# Phosphoproteome of human retinal pigment epithelial cells after 4 h of USP7 inhibition (rows 1–177 of 3558)

Human retinal pigment epithelial cells exposed to a USP7 inhibitor for 4 hours were compared with untreated cells. USP7 removes ubiquitin from substrates such as MDM2, and its inhibitors are being developed to activate p53. The study proposes that USP7 also supports the phosphatase PP2A, so blocking it lets mitotic kinases such as CDK1 act prematurely. Phosphopeptides were enriched on titanium dioxide from tandem-mass-tag-labelled digests.

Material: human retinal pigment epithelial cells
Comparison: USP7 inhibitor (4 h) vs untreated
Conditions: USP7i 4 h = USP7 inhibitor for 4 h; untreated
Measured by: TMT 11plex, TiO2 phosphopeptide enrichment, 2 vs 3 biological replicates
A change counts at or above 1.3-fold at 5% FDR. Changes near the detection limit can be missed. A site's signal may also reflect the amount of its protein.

Of 11103 phosphorylation sites compared, 2136 were higher and 1422 lower in “USP7i 4 h” than in “untreated”.

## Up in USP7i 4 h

| gene | residue | protein id | description | factor | replicates agreeing | q |
| --- | --- | --- | --- | --- | --- | --- |
| TUBB/TUBB4B/TUBB4A/… | S168 | P07437 | Tubulin beta chain | 18× | 2/2 | 5e-05 |
| TUBB/TUBB4B/TUBB4A/… | T166 | P07437 | Tubulin beta chain | 18× | 2/2 | 0.0004 |
| HNRNPA0 | S88 | Q13151 | Heterogeneous nuclear ribonucleoprotein A0 | 15× | 2/2 | 6e-05 |
| PRDX2 | S112 | P32119 | Peroxiredoxin-2 | 13× | 2/2 | 7e-05 |
| DENND5B | T1078 | Q6ZUT9 | DENN domain-containing protein 5B | 11× | 2/2 | 0.0003 |
| HNRNPA0 | S84 | Q13151 | Heterogeneous nuclear ribonucleoprotein A0 | 10× | 2/2 | 2e-05 |
| CCNB2 | S392 | O95067 | G2/mitotic-specific cyclin-B2 | 9.6× | 2/2 | 6e-05 |
| DENND5B | S1079 | Q6ZUT9 | DENN domain-containing protein 5B | 8.5× | 2/2 | 0.0003 |
| AKAP13 | S2567 | Q12802 | A-kinase anchor protein 13 | 8.3× | 2/2 | 7e-05 |
| NUP153 | S614 | P49790 | Nuclear pore complex protein Nup153 | 8.3× | 2/2 | 7e-05 |
| FASN | T827 and/or S831 | P49327 | Fatty acid synthase | 8.1× | 2/2 | 5e-05 |
| EEF1A1P5/EEF1A1 | S316 | Q5VTE0 | Putative elongation factor 1-alpha-like 3 | 8.1× | 2/2 | 0.0001 |
| BCAR3 | S164 | O75815 | Breast cancer anti-estrogen resistance protein 3 | 8.1× | 2/2 | 7e-05 |
| TUBA1B/TUBA1A/TUBA1C | T82 | P68363 | Tubulin alpha-1B chain | 8.1× | 2/2 | 7e-05 |
| SLC43A3 | S248 | Q8NBI5 | Equilibrative nucleobase transporter 1 | 8× | 2/2 | 6e-05 |
| PRDX2/PRDX1 | T142 | P32119 | Peroxiredoxin-2 | 7.7× | 2/2 | 0.0003 |
| SLC25A3 | S33 | Q00325 | Solute carrier family 25 member 3 | 7.6× | 2/2 | 7e-05 |
| TUBB/TUBB4B/TUBB4A/… | S172 | P07437 | Tubulin beta chain | 7.6× | 2/2 | 6e-05 |
| TUBA1C | S439 | Q9BQE3 | Tubulin alpha-1C chain | 7.5× | 2/2 | 6e-05 |
| CDC5L | S303 | Q99459 | Cell division cycle 5-like protein | 7.4× | 2/2 | 9e-05 |
| RWDD2B | S275 | P57060 | RWD domain-containing protein 2B | 7.2× | 2/2 | 7e-05 |
| CASP6 | S79 | P55212 | Caspase-6 | 7× | 2/2 | 0.0002 |
| NUP153 | S619 | P49790 | Nuclear pore complex protein Nup153 | 7× | 2/2 | 6e-05 |
| CHAF1A | S803 | Q13111 | Chromatin assembly factor 1 subunit A | 6.8× | 2/2 | 5e-05 |
| SH3BP4 | S251 | Q9P0V3 | SH3 domain-binding protein 4 | 6.7× | 2/2 | 0.0002 |
| RANBP1 | S60 | P43487 | Ran-specific GTPase-activating protein | 6.7× | 2/2 | 6e-05 |
| PCBP1/PCBP2/PCBP3/… | S27 | Q15365 | Poly(rC)-binding protein 1 | 6.7× | 2/2 | 7e-05 |
| TUBB | T285 | P07437 | Tubulin beta chain | 6.7× | 2/2 | 0.0001 |
| PSMA1 | S110 | P25786 | Proteasome subunit alpha type-1 | 6.5× | 2/2 | 7e-05 |
| CHAF1A | S806 | Q13111 | Chromatin assembly factor 1 subunit A | 6.4× | 2/2 | 7e-05 |
| TUBB2B/TUBB2A/TUBB6 | S172 | Q9BVA1 | Tubulin beta-2B chain | 6.1× | 2/2 | 0.001 |
| FLNC | S2718 | Q14315 | Filamin-C | 6.1× | 2/2 | 0.0002 |
| BZW1 | S210 | Q7L1Q6 | eIF5-mimic protein 2 | 6.1× | 2/2 | 0.001 |
| RASA3 | S90 | Q14644 | Ras GTPase-activating protein 3 | 6× | 2/2 | 0.0002 |
| NDC80 | S55 | O14777 | Kinetochore protein NDC80 homolog | 6× | 2/2 | 0.0002 |
| LMO7 | S280 | Q8WWI1 | LIM domain only protein 7 | 6× | 2/2 | 6e-05 |
| HNRNPA3 | S112 | P51991 | Heterogeneous nuclear ribonucleoprotein A3 | 5.9× | 2/2 | 6e-05 |
| TUBA1B/TUBA1A/TUBA1C | T73 | P68363 | Tubulin alpha-1B chain | 5.8× | 2/2 | 5e-05 |
| TUBB | T290 | P07437 | Tubulin beta chain | 5.8× | 2/2 | 0.0002 |
| NPM1 | S227 | P06748 | Nucleophosmin | 5.5× | 2/2 | 0.0002 |
| TUBA1B/TUBA1A | S439 | P68363 | Tubulin alpha-1B chain | 5.5× | 2/2 | 7e-05 |
| DDX20 | S268 | Q9UHI6 | Probable ATP-dependent RNA helicase DDX20 | 5.5× | 2/2 | 0.0001 |
| DNMBP | S483 | Q6XZF7 | Dynamin-binding protein | 5.5× | 2/2 | 9e-05 |
| ZNF43 | S691 | P17038 | Zinc finger protein 43 | 5.4× | 2/2 | 7e-05 |
| INF2 | S129 | Q27J81 | Inverted formin-2 | 5.4× | 2/2 | 0.0001 |
| ADD1 | S586 | P35611 | Alpha-adducin | 5.3× | 2/2 | 7e-05 |
| LDHB | S320 | P07195 | L-lactate dehydrogenase B chain | 5.3× | 2/2 | 7e-05 |
| BCLAF1 | S525 | Q9NYF8 | Bcl-2-associated transcription factor 1 | 5.3× | 2/2 | 0.001 |
| HADH | S13 | Q16836 | Hydroxyacyl-coenzyme A dehydrogenase, mitochondrial | 5.3× | 2/2 | 7e-05 |
| TOMM34 | S93 | Q15785 | Mitochondrial import receptor subunit TOM34 | 5.2× | 2/2 | 0.004 |
| BCLAF1 | T355 | Q9NYF8 | Bcl-2-associated transcription factor 1 | 5.2× | 2/2 | 0.0004 |
| TBCB | T33 | Q99426 | Tubulin-folding cofactor B | 5.1× | 2/2 | 0.0003 |
| SPTAN1 | S1031 | Q13813 | Spectrin alpha chain, non-erythrocytic 1 | 5.1× | 2/2 | 6e-05 |
| TOMM22 | S15 | Q9NS69 | Mitochondrial import receptor subunit TOM22 homolog | 4.9× | 2/2 | 0.0002 |
| KIF20B | S206 | Q96Q89 | Kinesin-like protein KIF20B | 4.9× | 2/2 | 0.0001 |
| GPRC5C | S344 | Q9NQ84 | G-protein coupled receptor family C group 5 member C | 4.9× | 2/2 | 0.0005 |
| KPNA2 | S490 | P52292 | Importin subunit alpha-1 | 4.9× | 2/2 | 0.0002 |
| TUBA1B/TUBA1A/TUBA1C | T80 | P68363 | Tubulin alpha-1B chain | 4.9× | 2/2 | 7e-05 |
| RASA3 | S282 | Q14644 | Ras GTPase-activating protein 3 | 4.9× | 2/2 | 0.0002 |
| GATAD2B | S338 | Q8WXI9 | Transcriptional repressor p66-beta | 4.9× | 2/2 | 0.0002 |
| AK5 | S503 | Q9Y6K8 | Adenylate kinase isoenzyme 5 | 4.8× | 2/2 | 0.0002 |
| TUBA1B/TUBA1A/TUBA3D/… | S158 | P68363 | Tubulin alpha-1B chain | 4.8× | 2/2 | 0.0004 |
| MTHFD1 | S490 | P11586 | C-1-tetrahydrofolate synthase, cytoplasmic | 4.8× | 2/2 | 0.0005 |
| RPRD1A | S109 | Q96P16 | Regulation of nuclear pre-mRNA domain-containing protein 1A | 4.7× | 2/2 | 0.001 |
| RELB | S573 | Q01201 | Transcription factor RelB | 4.6× | 2/2 | 0.005 |
| MATR3 | S533 | P43243 | Matrin-3 | 4.6× | 2/2 | 0.0004 |
| RHEB | S130 | Q15382 | GTP-binding protein Rheb | 4.6× | 2/2 | 7e-05 |
| PPP1R18 | S209 and/or S213 | Q6NYC8 | Phostensin | 4.6× | 2/2 | 0.001 |
| MADD | S813 | Q8WXG6 | MAP kinase-activating death domain protein | 4.5× | 2/2 | 0.0008 |
| RAD23B | T155 | P54727 | UV excision repair protein RAD23 homolog B | 4.5× | 2/2 | 5e-05 |
| COPB2 | S787 | P35606 | Coatomer subunit beta' | 4.5× | 2/2 | 0.0001 |
| EEF1B2 | S128 | P24534 | Elongation factor 1-beta | 4.4× | 2/2 | 0.0005 |
| SND1 | S645 | Q7KZF4 | Staphylococcal nuclease domain-containing protein 1 | 4.4× | 2/2 | 6e-05 |
| PPP2CA/PPP2CB | S212 | P67775 | Serine/threonine-protein phosphatase 2A catalytic subunit alpha isoform | 4.4× | 2/2 | 7e-05 |
| TUBA1B/TUBA1A/TUBA3D/… | T109 | P68363 | Tubulin alpha-1B chain | 4.4× | 2/2 | 0.003 |
| ZW10 | T438 | O43264 | Centromere/kinetochore protein zw10 homolog | 4.4× | 2/2 | 7e-05 |
| HNRNPL | S544 | P14866 | Heterogeneous nuclear ribonucleoprotein L | 4.3× | 2/2 | 0.0007 |
| GAPDH | S266 | P04406 | Glyceraldehyde-3-phosphate dehydrogenase | 4.3× | 2/2 | 6e-05 |
| TDRD7 | S319 | Q8NHU6 | Tudor domain-containing protein 7 | 4.3× | 2/2 | 7e-05 |
| CLSPN | S808 | Q9HAW4 | Claspin | 4.3× | 2/2 | 0.001 |
| SND1 | T240 | Q7KZF4 | Staphylococcal nuclease domain-containing protein 1 | 4.3× | 2/2 | 0.0002 |
| ITPRID2 | S318 | P28290 | Protein ITPRID2 | 4.2× | 2/2 | 6e-05 |
| FHIP2A | S617 | Q5W0V3 | FHF complex subunit HOOK interacting protein 2A | 4.2× | 2/2 | 0.003 |
| SRSF6 | S93 | Q13247 | Serine/arginine-rich splicing factor 6 | 4.2× | 2/2 | 0.002 |
| ITPRID2 | S316 | P28290 | Protein ITPRID2 | 4.2× | 2/2 | 6e-05 |
| RBM14 | S256 | Q96PK6 | RNA-binding protein 14 | 4.2× | 2/2 | 0.0001 |
| SUPT16H | S650 | Q9Y5B9 | FACT complex subunit SPT16 | 4.1× | 2/2 | 0.0004 |
| LUZP1 | S961 | Q86V48 | Leucine zipper protein 1 | 4.1× | 2/2 | 0.0001 |
| KLF2 | T244 and/or S248 | Q9Y5W3 | Krueppel-like factor 2 | 4.1× | 2/2 | 0.0002 |

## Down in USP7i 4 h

| gene | residue | accession | protein name | factor | replicates agreeing | q |
| --- | --- | --- | --- | --- | --- | --- |
| GYS1 | S698 | P13807 | Glycogen [starch] synthase, muscle | 21× | 2/2 | 0.002 |
| SMARCA4 | T1384 | P51532 | SWI/SNF-related matrix-associated actin-dependent regulator of chromatin subfamily A member 4 | 8.8× | 2/2 | 2e-05 |
| GIGYF2 | S650 | Q6Y7W6 | GRB10-interacting GYF protein 2 | 7× | 2/2 | 5e-05 |
| FUS | Y232 | P35637 | RNA-binding protein FUS | 6.7× | 2/2 | 5e-05 |
| MSN | S407 | P26038 | Moesin | 5.2× | 2/2 | 5e-05 |
| RSF1 | S397 | Q96T23 | Remodeling and spacing factor 1 | 5.1× | 2/2 | 7e-05 |
| SRSF11 | S456 | Q05519 | Serine/arginine-rich splicing factor 11 | 5× | 2/2 | 9e-05 |
| CAST | S366 | P20810 | Calpastatin | 4.9× | 2/2 | 0.0004 |
| DST | S2551 | Q03001 | Dystonin | 4.9× | 2/2 | 7e-05 |
| NSD2 | S56 | O96028 | Histone-lysine N-methyltransferase NSD2 | 4.7× | 2/2 | 0.0002 |
| ANKRD17 | S156 | O75179 | Ankyrin repeat domain-containing protein 17 | 4.6× | 2/2 | 0.0001 |
| NCL | S591 | P19338 | Nucleolin | 4.5× | 2/2 | 0.007 |
| TP53BP1 | S518 | Q12888 | TP53-binding protein 1 | 4.4× | 2/2 | 0.002 |
| SMARCA4 | S1382 | P51532 | SWI/SNF-related matrix-associated actin-dependent regulator of chromatin subfamily A member 4 | 4.4× | 2/2 | 5e-05 |
| MTFR1L | S238 | Q9H019 | Mitochondrial fission regulator 1-like | 4.3× | 2/2 | 0.0005 |
| SPEN | S1425 | Q96T58 | Msx2-interacting protein | 4.3× | 2/2 | 9e-05 |
| RPS6 | S244 | P62753 | Small ribosomal subunit protein eS6 | 4.2× | 2/2 | 7e-05 |
| NOLC1 | S643 | Q14978 | Nucleolar and coiled-body phosphoprotein 1 | 4.1× | 2/2 | 0.0005 |
| SYAP1 | S273 | Q96A49 | Synapse-associated protein 1 | 4.1× | 2/2 | 0.0001 |
| RPS6 | S246 | P62753 | Small ribosomal subunit protein eS6 | 4× | 2/2 | 7e-05 |
| SLC4A7/SLC4A10 | S233 | Q9Y6M7 | Sodium bicarbonate cotransporter 3 | 4× | 2/2 | 0.0004 |
| RPS6 | S247 | P62753 | Small ribosomal subunit protein eS6 | 3.9× | 2/2 | 7e-05 |
| SAFB | S604 | Q15424 | Scaffold attachment factor B1 | 3.9× | 2/2 | 0.0001 |
| DCTN2 | S70 | Q13561 | Dynactin subunit 2 | 3.9× | 2/2 | 0.0009 |
| SLC4A7 | S242 | Q9Y6M7 | Sodium bicarbonate cotransporter 3 | 3.7× | 2/2 | 0.0002 |
| ARFGEF2 | S1528 | Q9Y6D5 | Brefeldin A-inhibited guanine nucleotide-exchange protein 2 | 3.7× | 2/2 | 0.0003 |
| GRAMD1A | S267 | Q96CP6 | Protein Aster-A | 3.7× | 2/2 | 0.0003 |
| SKP1 | T131 | P63208 | S-phase kinase-associated protein 1 | 3.7× | 2/2 | 0.0006 |
| MED14 | S986 | O60244 | Mediator of RNA polymerase II transcription subunit 14 | 3.6× | 2/2 | 0.0004 |
| SRRM2 | S876 | Q9UQ35 | Serine/arginine repetitive matrix protein 2 | 3.6× | 2/2 | 0.0006 |
| RPS6 | S242 | P62753 | Small ribosomal subunit protein eS6 | 3.6× | 2/2 | 7e-05 |
| BHMT | T379 and/or T390 | Q93088 | Betaine--homocysteine S-methyltransferase 1 | 3.6× | 2/2 | 0.0005 |
| UBE2J1 | S251 | Q9Y385 | Ubiquitin-conjugating enzyme E2 J1 | 3.5× | 2/2 | 7e-05 |
| HSF1 | S314 | Q00613 | Heat shock factor protein 1 | 3.5× | 2/2 | 0.001 |
| SERBP1 | S197 | Q8NC51 | SERPINE1 mRNA-binding protein 1 | 3.5× | 2/2 | 7e-05 |
| MAP1A | S1069 | P78559 | Microtubule-associated protein 1A | 3.5× | 2/2 | 0.0002 |
| RANBP2 | S2263 | P49792 | E3 SUMO-protein ligase RanBP2 | 3.5× | 2/2 | 0.002 |
| ATRX | S677 | P46100 | Transcriptional regulator ATRX | 3.4× | 2/2 | 0.0003 |
| RIF1 | S1688 | Q5UIP0 | Telomere-associated protein RIF1 | 3.4× | 2/2 | 0.0005 |
| ACACA | S80 | Q13085 | Acetyl-CoA carboxylase 1 | 3.4× | 2/2 | 0.0003 |
| RBM15 | S724 | Q96T37 | RNA-binding protein 15 | 3.3× | 2/2 | 0.0001 |
| COPS8 | S175 | Q99627 | COP9 signalosome complex subunit 8 | 3.3× | 2/2 | 0.0003 |
| MECP2 | S216 | P51608 | Methyl-CpG-binding protein 2 | 3.2× | 2/2 | 0.0002 |
| NCAPD3 | S1384 | P42695 | Condensin-2 complex subunit D3 | 3.2× | 2/2 | 0.002 |
| RALBP1 | T27 and/or S34 | Q15311 | RalA-binding protein 1 | 3.2× | 2/2 | 7e-05 |
| TMPO | S385 | P42167 | Lamina-associated polypeptide 2, isoforms beta/gamma | 3.2× | 2/2 | 0.0004 |
| ANLN | S518 | Q9NQW6 | Anillin | 3.2× | 2/2 | 9e-05 |
| RBBP6 | S1179 | Q7Z6E9 | E3 ubiquitin-protein ligase RBBP6 | 3.1× | 2/2 | 0.0002 |
| SRRT | S4 | Q9BXP5 | Serrate RNA effector molecule homolog | 3.1× | 2/2 | 0.009 |
| ZFP91 | S103 | Q96JP5 | E3 ubiquitin-protein ligase ZFP91 | 3.1× | 2/2 | 0.0001 |
| ZMYND8 | S475 | Q9ULU4 | MYND-type zinc finger-containing chromatin reader ZMYND8 | 3.1× | 2/2 | 7e-05 |
| APBB2 | S334 | Q92870 | Amyloid beta precursor protein binding family B member 2 | 3.1× | 2/2 | 0.0004 |
| NAA10 | S186 | P41227 | N-alpha-acetyltransferase 10 | 3.1× | 2/2 | 0.001 |
| DARS2 | T219 | Q6PI48 | Aspartate--tRNA ligase, mitochondrial | 3.1× | 2/2 | 0.005 |
| PARP4 | S1507 | Q9UKK3 | Protein mono-ADP-ribosyltransferase PARP4 | 3× | 2/2 | 0.004 |
| CHD4 | S1535 | Q14839 | Chromodomain-helicase-DNA-binding protein 4 | 3× | 2/2 | 7e-05 |
| BABAM1 | S66 | Q9NWV8 | BRISC and BRCA1-A complex member 1 | 3× | 2/2 | 0.0004 |
| NAV1 | S763 | Q8NEY1 | Neuron navigator 1 | 3× | 2/2 | 0.0001 |
| PPP1R18 | S530 | Q6NYC8 | Phostensin | 2.9× | 2/2 | 0.0002 |
| TPD52L2 | S96 | O43399 | Tumor protein D54 | 2.9× | 2/2 | 0.002 |
| RGPD5/RGPD8/RGPD1/… | T1482 and/or S1486 | Q99666 | RANBP2-like and GRIP domain-containing protein 5/6 | 2.9× | 2/2 | 0.0005 |
| SAFB | S555 and/or S557 | Q15424 | Scaffold attachment factor B1 | 2.9× | 2/2 | 0.01 |
| HERC1 | S2720 | Q15751 | Probable E3 ubiquitin-protein ligase HERC1 | 2.9× | 2/2 | 0.003 |
| YAP1 | S61 | P46937 | Transcriptional coactivator YAP1 | 2.9× | 2/2 | 0.0004 |
| PTMA | T107 | P06454 | Prothymosin alpha | 2.9× | 2/2 | 0.0007 |
| ZZEF1 | S981 | O43149 | Zinc finger ZZ-type and EF-hand domain-containing protein 1 | 2.9× | 2/2 | 0.001 |
| PRR12 | S915 | Q9ULL5 | Proline-rich protein 12 | 2.8× | 2/2 | 7e-05 |
| ALYREF | S94 | Q86V81 | THO complex subunit 4 | 2.8× | 2/2 | 0.002 |
| ZFP91 | S101 | Q96JP5 | E3 ubiquitin-protein ligase ZFP91 | 2.8× | 2/2 | 7e-05 |
| NCOR2 | S922 | Q9Y618 | Nuclear receptor corepressor 2 | 2.8× | 2/2 | 0.0006 |
| MAP4K4 | S805 | O95819 | Mitogen-activated protein kinase kinase kinase kinase 4 | 2.8× | 2/2 | 0.002 |
| SRRM2 | S783 | Q9UQ35 | Serine/arginine repetitive matrix protein 2 | 2.8× | 2/2 | 0.0003 |
| RBM14 | S620 | Q96PK6 | RNA-binding protein 14 | 2.8× | 2/2 | 8e-05 |
| LEMD2 | T147 | Q8NC56 | LEM domain-containing protein 2 | 2.7× | 2/2 | 0.003 |
| SRRM2 | S1562 | Q9UQ35 | Serine/arginine repetitive matrix protein 2 | 2.7× | 2/2 | 0.0002 |
| MACF1 | S7330 | Q9UPN3 | Microtubule-actin cross-linking factor 1, isoforms 1/2/3/4/5 | 2.7× | 2/2 | 0.004 |
| ARAF | S269 | P10398 | Serine/threonine-protein kinase A-Raf | 2.7× | 2/2 | 0.0004 |
| ARHGAP11A | S787 | Q6P4F7 | Rho GTPase-activating protein 11A | 2.7× | 2/2 | 0.0004 |
| STX12 | S142 | Q86Y82 | Syntaxin-12 | 2.7× | 2/2 | 0.0001 |
| CCNL1 | S335 | Q9UK58 | Cyclin-L1 | 2.7× | 2/2 | 0.006 |
| AHNAK | S501 | Q09666 | Neuroblast differentiation-associated protein AHNAK | 2.7× | 2/2 | 0.0001 |
| RPTOR | S722 | Q8N122 | Regulatory-associated protein of mTOR | 2.6× | 2/2 | 0.0009 |
| PRCC | S267 | Q92733 | Proline-rich protein PRCC | 2.6× | 2/2 | 0.0006 |
| RBM15 | S109 | Q96T37 | RNA-binding protein 15 | 2.6× | 2/2 | 0.0007 |
| RPS6 | T241 | P62753 | Small ribosomal subunit protein eS6 | 2.6× | 2/2 | 0.0001 |
| HUWE1 | S3373 | Q7Z6Z7 | E3 ubiquitin-protein ligase HUWE1 | 2.6× | 2/2 | 0.004 |
| KLHDC4 | S418 | Q8TBB5 | Kelch domain-containing protein 4 | 2.6× | 2/2 | 0.004 |
| NPM1 | S139 | P06748 | Nucleophosmin | 2.6× | 2/2 | 0.002 |

The strongest increases are at tubulin beta S168 and T166, two HNRNPA0 sites and cyclin B2 S392, together with NUP153 and CHAF1A sites seen in mitotic phosphorylation. On the falling side, GYS1 S698 drops most, and three neighbouring ribosomal protein S6 sites (S244, S246, S247) decrease about fourfold, suggesting reduced S6 kinase signalling. Site signals are not corrected for the amount of each parent protein.